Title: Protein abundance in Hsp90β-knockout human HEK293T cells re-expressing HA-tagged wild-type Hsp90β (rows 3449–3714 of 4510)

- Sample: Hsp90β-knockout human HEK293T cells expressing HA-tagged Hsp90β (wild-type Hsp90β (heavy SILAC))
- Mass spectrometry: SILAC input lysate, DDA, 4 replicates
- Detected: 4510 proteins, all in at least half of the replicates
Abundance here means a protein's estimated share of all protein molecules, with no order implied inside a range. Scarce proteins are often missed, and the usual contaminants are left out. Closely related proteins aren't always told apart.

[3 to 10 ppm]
- AACS (Acetoacetyl-CoA synthetase)
- ABAT (4-aminobutyrate aminotransferase, mitochondrial)
- ABCA3 (Phospholipid-transporting ATPase ABCA3)
- ACSS2 (Acetyl-coenzyme A synthetase, cytoplasmic)
- ADAM10 (Disintegrin and metalloproteinase domain-containing protein 10)
- ADGRL2 (Adhesion G protein-coupled receptor L2)
- AFG2A (ATPase family gene 2 protein homolog A)
- AGAP3 (Arf-GAP with GTPase, ANK repeat and PH domain-containing protein 3)
- AKAP8 (A-kinase anchor protein 8)
- AKTIP (AKT-interacting protein)
- ALKBH5 (RNA demethylase ALKBH5)
- ANAPC7 (Anaphase-promoting complex subunit 7)
- ANKHD1 (Ankyrin repeat and KH domain-containing protein 1)
- ANKRD39 (Ankyrin repeat domain-containing protein 39)
- ANLN (Anillin)
- AP1S2 (AP-1 complex subunit sigma-2)
- ARAP1 (Arf-GAP with Rho-GAP domain, ANK repeat and PH domain-containing protein 1)
- ARMH3 (Armadillo-like helical domain-containing protein 3)
- ASCC3 (Activating signal cointegrator 1 complex subunit 3)
- ATAD3B (ATPase family AAA domain-containing protein 3B)
- ATP6V0A2 (V-type proton ATPase 116 kDa subunit a 2)
- AURKB (Aurora kinase B)
- BARGIN (Bargin)
- BRAP (BRCA1-associated protein)
- BSDC1 (BSD domain-containing protein 1)
- CAMK1D (Calcium/calmodulin-dependent protein kinase type 1D)
- CAMK2G (Calcium/calmodulin-dependent protein kinase type II subunit gamma)
- CCNT1 (Cyclin-T1)
- CDC42EP4 (Cdc42 effector protein 4)
- CDC45 (Cell division control protein 45 homolog)
- CDCA3 (Cell division cycle-associated protein 3)
- CDK11B/CDK11A (Cyclin-dependent kinase 11B)
- CDK12 (Cyclin-dependent kinase 12)
- CDK2AP1/CDK2AP2 (Cyclin-dependent kinase 2-associated protein 1)
- CDK7 (Cyclin-dependent kinase 7)
- CDKAL1 (Threonylcarbamoyladenosine tRNA methylthiotransferase)
- CELF2 (CUGBP Elav-like family member 2)
- CHEK2 (Serine/threonine-protein kinase Chk2)
- CHTOP (Chromatin target of PRMT1 protein)
- CNOT4 (CCR4-NOT transcription complex subunit 4)
- CNTRL (Centriolin)
- COG2 (Conserved oligomeric Golgi complex subunit 2)
- COMMD5 (COMM domain-containing protein 5)
- CPSF7 (Cleavage and polyadenylation specificity factor subunit 7)
- CREBBP (CREB-binding protein)
- CSNK1A1/CSNK1A1L (Casein kinase I isoform alpha)
- CTTNBP2NL (CTTNBP2 N-terminal-like protein)
- CWC15 (Spliceosome-associated protein CWC15 homolog)
- DAB2 (Disabled homolog 2)
- DAXX (Death domain-associated protein 6)
- DCHS2 (Protocadherin-23)
- DDHD2 (Triacylglycerol hydrolase DDHD2)
- DDX23 (Probable ATP-dependent RNA helicase DDX23)
- DDX54 (ATP-dependent RNA helicase DDX54)
- DHX29 (ATP-dependent RNA helicase DHX29)
- DICER1 (Endoribonuclease Dicer)
- DIS3L2 (DIS3-like exonuclease 2)
- DNAJC10 (DnaJ homolog subfamily C member 10)
- DNAJC17 (DnaJ homolog subfamily C member 17)
- DNAJC3 (DnaJ homolog subfamily C member 3)
- DPP9 (Dipeptidyl peptidase 9)
- DSN1 (Kinetochore-associated protein DSN1 homolog)
- EIF4ENIF1 (Eukaryotic translation initiation factor 4E transporter)
- ELP5 (Elongator complex protein 5)
- EMG1 (Ribosomal RNA small subunit methyltransferase NEP1)
- ERLIN1 (Erlin-1)
- EXOSC8 (Exosome complex component RRP43)
- FAM107B (Protein FAM107B)
- FAM241A (Uncharacterized protein FAM241A)
- FAM83D (Protein FAM83D)
- FAM91A1 (Protein FAM91A1)
- FBXO9 (F-box only protein 9)
- FKBP15 (FK506-binding protein 15)
- FOXC1 (Forkhead box protein C1)
- FRRS1 (Ferric-chelate reductase 1)
- FSD1 (Fibronectin type III and SPRY domain-containing protein 1)
- GATB (Glutamyl-tRNA(Gln) amidotransferase subunit B, mitochondrial)
- GDPD1 (Lysophospholipase D GDPD1)
- GDPGP1 (GDP-D-glucose phosphorylase 1)
- GLG1 (Golgi apparatus protein 1)
- GLIPR2 (Golgi-associated plant pathogenesis-related protein 1)
- GNAQ (Guanine nucleotide-binding protein G(q) subunit alpha)
- GNG5 (Guanine nucleotide-binding protein G(I)/G(S)/G(O) subunit gamma-5)
- GNL3L (Guanine nucleotide-binding protein-like 3-like protein)
- GNPAT (Dihydroxyacetone phosphate acyltransferase)
- GOLM2 (Protein GOLM2)
- GPRASP2 (G-protein coupled receptor-associated sorting protein 2)
- GRK6 (G protein-coupled receptor kinase 6)
- GRN (Progranulin)
- GTPBP10 (GTP-binding protein 10)
- HAUS6 (HAUS augmin-like complex subunit 6)
- HDHD3 (Haloacid dehalogenase-like hydrolase domain-containing protein 3)
- HLTF (Helicase-like transcription factor)
- HMCES (Abasic site processing protein HMCES)
- HOMER1 (Homer protein homolog 1)
- HOOK1 (Protein Hook homolog 1)
- HP1BP3 (Heterochromatin protein 1-binding protein 3)
- HSF1 (Heat shock factor protein 1)
- IBA57 (Iron-sulfur cluster assembly factor IBA57, mitochondrial)
- ID4 (DNA-binding protein inhibitor ID-4)
- INF2 (Inverted formin-2)
- INTS14 (Integrator complex subunit 14)
- ITSN1 (Intersectin-1)
- KATNA1 (Katanin p60 ATPase-containing subunit A1)
- KIAA2013 (Uncharacterized protein KIAA2013)
- KIF21A (Kinesin-like protein KIF21A)
- KIF2C (Kinesin-like protein KIF2C)
- KIF3A (Kinesin-like protein KIF3A)
- KRR1 (KRR1 small subunit processome component homolog)
- LAMC1 (Laminin subunit gamma-1)
- LIG1 (DNA ligase 1)
- LLGL1 (Lethal(2) giant larvae protein homolog 1)
- LPP (Lipoma-preferred partner)
- MAEA (E3 ubiquitin-protein transferase MAEA)
- MAP3K20 (Mitogen-activated protein kinase kinase kinase 20)
- MAP3K7 (Mitogen-activated protein kinase kinase kinase 7)
- MAPRE3 (Microtubule-associated protein RP/EB family member 3)
- MED29 (Mediator of RNA polymerase II transcription subunit 29)
- MEIS2/MEIS1 (Homeobox protein Meis2)
- METTL14 (N(6)-adenosine-methyltransferase non-catalytic subunit METTL14)
- MOCS3 (Adenylyltransferase and sulfurtransferase MOCS3)
- MOSPD2 (Motile sperm domain-containing protein 2)
- MPHOSPH10 (U3 small nucleolar ribonucleoprotein protein MPP10)
- MT-ND1 (NADH-ubiquinone oxidoreductase chain 1)
- MTFR1L (Mitochondrial fission regulator 1-like)
- MTIF2 (Translation initiation factor IF-2, mitochondrial)
- MTR (Methionine synthase)
- NAA30 (N-alpha-acetyltransferase 30)
- NAA35 (N-alpha-acetyltransferase 35, NatC auxiliary subunit)
- NDC1 (Nucleoporin NDC1)
- NDE1/NDEL1 (Nuclear distribution protein nudE homolog 1)
- NDUFAF1 (Complex I intermediate-associated protein 30, mitochondrial)
- NDUFAF7 (Protein arginine methyltransferase NDUFAF7, mitochondrial)
- NFKBIB (NF-kappa-B inhibitor beta)
- NME7 (Nucleoside diphosphate kinase homolog 7)
- NOL6 (Nucleolar protein 6)
- NOP9 (Nucleolar protein 9)
- NRBF2 (Nuclear receptor-binding factor 2)
- NSUN6 (tRNA (cytosine(72)-C(5))-methyltransferase NSUN6)
- NUF2 (Kinetochore protein Nuf2)
- NUP107 (Nuclear pore complex protein Nup107)
- NUP35 (Nucleoporin NUP35)
- NUP85 (Nuclear pore complex protein Nup85)
- ODR4 (Protein odr-4 homolog)
- ORC2 (Origin recognition complex subunit 2)
- PACSIN3 (Protein kinase C and casein kinase substrate in neurons protein 3)
- PAK4 (Serine/threonine-protein kinase PAK 4)
- PANK4 (4'-phosphopantetheine phosphatase)
- PANX1 (Pannexin-1)
- PATL1 (Protein PAT1 homolog 1)
- PDK3 ([Pyruvate dehydrogenase (acetyl-transferring)] kinase isozyme 3, mitochondrial)
- PDLIM4 (PDZ and LIM domain protein 4)
- PDSS2 (All trans-polyprenyl-diphosphate synthase PDSS2)
- PERP (p53 apoptosis effector related to PMP-22)
- PEX11B (Peroxisomal membrane protein 11B)
- PEX16 (Peroxisomal membrane protein PEX16)
- PGM2L1 (Glucose 1,6-bisphosphate synthase)
- PHACTR4 (Phosphatase and actin regulator 4)
- PKN1 (Serine/threonine-protein kinase N1)
- PLXNB2 (Plexin-B2)
- PML (Protein PML)
- PNO1 (RNA-binding protein PNO1)
- POLD3 (DNA polymerase delta subunit 3)
- POLR3E (DNA-directed RNA polymerase III subunit RPC5)
- POLR3H (DNA-directed RNA polymerase III subunit RPC8)
- POLRMT (DNA-directed RNA polymerase, mitochondrial)
- PPM1H (Protein phosphatase 1H)
- PPOX (Protoporphyrinogen oxidase)
- PPP6R1 (Serine/threonine-protein phosphatase 6 regulatory subunit 1)
- PRKAA2 (5'-AMP-activated protein kinase catalytic subunit alpha-2)
- PRORP (Mitochondrial ribonuclease P catalytic subunit)
- PRPF40A (Pre-mRNA-processing factor 40 homolog A)
- PRRC2B (Protein PRRC2B)
- PSIP1 (PC4 and SFRS1-interacting protein)
- PTDSS2 (Phosphatidylserine synthase 2)
- PTK2 (Focal adhesion kinase 1)
- PVALB (Parvalbumin alpha)
- RAB11FIP1 (Rab11 family-interacting protein 1)
- RABEP1 (Rab GTPase-binding effector protein 1)
- RABGAP1L (Rab GTPase-activating protein 1-like)
- RAPGEF6/RAPGEF2 (Rap guanine nucleotide exchange factor 6)
- RBM10 (RNA-binding protein 10)
- RBSN (Rabenosyn-5)
- RCOR1 (REST corepressor 1)
- RFC1 (Replication factor C subunit 1)
- RFTN1 (Raftlin)
- RILPL1 (RILP-like protein 1)
- RINT1 (RAD50-interacting protein 1)
- RNF185 (E3 ubiquitin-protein ligase RNF185)
- RPP25 (Ribonuclease P protein subunit p25)
- RPS6KA4 (Ribosomal protein S6 kinase alpha-4)
- RPS6KB1 (Ribosomal protein S6 kinase beta-1)
- RRP12 (RRP12-like protein)
- SALL2 (Sal-like protein 2)
- SARS2 (Serine--tRNA ligase, mitochondrial)
- SCAF4 (SR-related and CTD-associated factor 4)
- SDAD1 (Protein SDA1 homolog)
- SEPTIN5 (Septin-5)
- SESN2 (Sestrin-2)
- SETD3 (Actin-histidine N-methyltransferase)
- SETDB1 (Histone-lysine N-methyltransferase SETDB1)
- SFR1 (Swi5-dependent recombination DNA repair protein 1 homolog)
- SFT2D3 (Vesicle transport protein SFT2C)
- SFXN4 (Sideroflexin-4)
- SGSH (N-sulphoglucosamine sulphohydrolase)
- SIL1 (Nucleotide exchange factor SIL1)
- SIRT2 (NAD-dependent protein deacetylase sirtuin-2)
- SKIC2 (Superkiller complex protein 2)
- SLC19A2 (Thiamine transporter 1)
- SLC30A1 (Proton-coupled zinc antiporter SLC30A1)
- SLC38A1 (Sodium-coupled neutral amino acid symporter 1)
- SLC4A2 (Anion exchange protein 2)
- SLC7A1 (High affinity cationic amino acid transporter 1)
- SLIT2 (Slit homolog 2 protein)
- SMAD4 (Mothers against decapentaplegic homolog 4)
- SNX30 (Sorting nexin-30)
- SORBS1 (Sorbin and SH3 domain-containing protein 1)
- SPAG5 (Sperm-associated antigen 5)
- SPATS2L (SPATS2-like protein)
- SRRM2 (Serine/arginine repetitive matrix protein 2)
- STARD7 (StAR-related lipid transfer protein 7, mitochondrial)
- STK10 (Serine/threonine-protein kinase 10)
- STK38L (Serine/threonine-protein kinase 38-like)
- STX17 (Syntaxin-17)
- SUOX (Sulfite oxidase, mitochondrial)
- TAF15 (TATA-binding protein-associated factor 2N)
- TAP1 (Antigen peptide transporter 1)
- TBC1D23 (TBC1 domain family member 23)
- TBCEL (Tubulin-specific chaperone cofactor E-like protein)
- TBK1 (Serine/threonine-protein kinase TBK1)
- TFIP11 (Tuftelin-interacting protein 11)
- THEM4 (Acyl-coenzyme A thioesterase THEM4)
- THRAP3 (Thyroid hormone receptor-associated protein 3)
- TOP1 (DNA topoisomerase 1)
- TOR1A (Torsin-1A)
- TPP2 (Tripeptidyl-peptidase 2)
- TRAPPC8 (Trafficking protein particle complex subunit 8)
- TRIM33 (E3 ubiquitin-protein ligase TRIM33)
- TRIP12 (E3 ubiquitin-protein ligase TRIP12)
- TRMT13 (tRNA:m(4)X modification enzyme TRM13 homolog)
- TRNT1 (CCA tRNA nucleotidyltransferase 1, mitochondrial)
- TSC22D2/TSC22D1 (TSC22 domain family protein 2)
- TTI2 (TELO2-interacting protein 2)
- UBE2F (NEDD8-conjugating enzyme UBE2F)
- UBE3A (Ubiquitin-protein ligase E3A)
- UBE4A (Ubiquitin conjugation factor E4 A)
- UBE4B (Ubiquitin conjugation factor E4 B)
- UBR5 (E3 ubiquitin-protein ligase UBR5)
- UFSP2 (Ufm1-specific protease 2)
- UTRN (Utrophin)
- UXT (Protein UXT)
- VHL (von Hippel-Lindau disease tumor suppressor)
- VMA12 (Vacuolar ATPase assembly protein VMA12)
- VPS11 (Vacuolar protein sorting-associated protein 11 homolog)
- WAPL (Wings apart-like protein homolog)
- WDR48 (WD repeat-containing protein 48)
- WDR6 (tRNA (34-2'-O)-methyltransferase regulator WDR6)
- WDR70 (WD repeat-containing protein 70)
- XRCC1 (DNA repair protein XRCC1)
- XYLB (Xylulose kinase)
- YES1 (Tyrosine-protein kinase Yes)
- YOD1 (Ubiquitin thioesterase OTU1)
- ZDHHC3 (Palmitoyltransferase ZDHHC3)
- ZNF598 (E3 ubiquitin-protein ligase ZNF598)
- ZNF830 (Zinc finger protein 830)
- ZNF92/ZNF107/ZNF722 (Zinc finger protein 92)